**PF3D7_0307500 (Protein FAM33A), Plasmodium falciparum [O97253]**

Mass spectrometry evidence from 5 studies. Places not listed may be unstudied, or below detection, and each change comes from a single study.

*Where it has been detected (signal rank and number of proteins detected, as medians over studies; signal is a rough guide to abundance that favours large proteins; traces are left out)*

gametocytes: no. 680 of 4300 (1 study)
cultured cells: no. 1500 of 3800 (2 studies, 1500 to 1600)
cultured cells (Plasmodium falciparum with Homo sapiens): no. 1300 of 2500 (1 study)
stage V gametocytes: no. 1600 of 2300 (1 study)
asexual blood stage (Plasmodium falciparum with Homo sapiens): no. 2800 of 5900 (1 study)

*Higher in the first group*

Plasmodium falciparum parasites in cultured human red blood cells, whole cell lysate; GID2 knockout vs wild type: 1.6× (n=5)